== Dolichyl-diphosphooligosaccharide--protein glycosyltransferase subunit SWP1 (SWP1) in Saccharomyces cerevisiae ==

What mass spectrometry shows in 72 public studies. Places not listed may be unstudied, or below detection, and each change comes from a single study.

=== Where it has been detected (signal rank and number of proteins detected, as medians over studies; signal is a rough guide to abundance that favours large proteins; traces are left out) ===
* cultured cells  no. 1200 of 3300 (62 studies, middle half 970 to 1600)
* meiotic cells  no. 1500 of 2600 (1 study)

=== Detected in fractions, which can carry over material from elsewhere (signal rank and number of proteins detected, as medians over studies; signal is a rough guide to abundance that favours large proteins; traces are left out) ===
* cultured cells, vacuolar membrane  no. 160 of 2600 (1 study)
* cultured cells, ER membranes, Rtn1 immunoisolation  no. 190 of 1600 (1 study)
* cultured cells, ER membranes, Elo3 immunoisolation  no. 220 of 2100 (1 study)
* cultured cells, vacuoles  no. 290 of 2100 (1 study)
* cultured cells, 6,000 g pellet  no. 560 of 4000 (1 study)
* cultured cells, mitochondria  no. 560 of 2900 (4 studies, 480 to 720)
* cultured cells, 3,000 g pellet  no. 750 of 3900 (1 study)
* cultured cells, 1,000 g pellet  no. 760 of 3900 (1 study)
* cultured cells, carbonate-washed membranes  no. 690 of 2900 (1 study)
* cultured cells, insoluble fraction  no. 740 of 3200 (2 studies, 630 to 850)
* cultured cells, 12,000 g pellet  no. 780 of 3600 (1 study)
* cultured cells, nucleus  no. 770 of 3300 (1 study)

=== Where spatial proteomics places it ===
* endoplasmic reticulum  yeast cells

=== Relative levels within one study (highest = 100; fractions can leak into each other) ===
* fractions of cultured cells: ER membranes, Rtn1 immunoisolation 100, carbonate-washed membranes 18, crude membranes 7, whole 4
* fractions of cultured cells: 6,000 g pellet 100, 3,000 g pellet 85, 1,000 g pellet 77, 12,000 g pellet 57, down to 24,000 g pellet 16

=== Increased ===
* Saccharomyces cerevisiae chemostat cultures at dilution rate 0.2 per hour | nitrogen limitation (C/N 30) vs carbon limitation | 3.4-fold (n=2)
* Saccharomyces cerevisiae chemostat cultures at dilution rate 0.2 per hour | nitrogen limitation (C/N 50) vs carbon limitation | 5.3-fold (n=2)
* Saccharomyces cerevisiae chemostat cultures at dilution rate 0.2 per hour | nitrogen limitation (C/N 115) vs carbon limitation | 5.6-fold (n=2)

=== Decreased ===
* chromatin fraction of alpha-factor G1-arrested Saccharomyces cerevisiae cells | Zeocin vs untreated, in wild-type cells | 1.8-fold (n=3)
* clarified lysate of Saccharomyces cerevisiae BY4742 cells from log-phase culture | desiccated and rehydrated soluble fraction vs total lysate | 4.3-fold (n=3)

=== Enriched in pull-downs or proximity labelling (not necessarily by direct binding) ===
* anti-ALFA pull-downs from Saccharomyces cerevisiae cells | ALFA-tagged Lcb1 pull-down vs untagged control pull-down | 2.1-fold (n=3)

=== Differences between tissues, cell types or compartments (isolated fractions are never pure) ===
* Saccharomyces cerevisiae cells expressing Elo3 bait grown in SCD complete medium | Elo3-isolated ER membranes vs whole cell lysate | 22-fold higher (n=3)
* Saccharomyces cerevisiae cells expressing Rtn1 bait grown in SCD complete medium | Rtn1-isolated ER membranes vs whole cell lysate | 19-fold higher (n=3)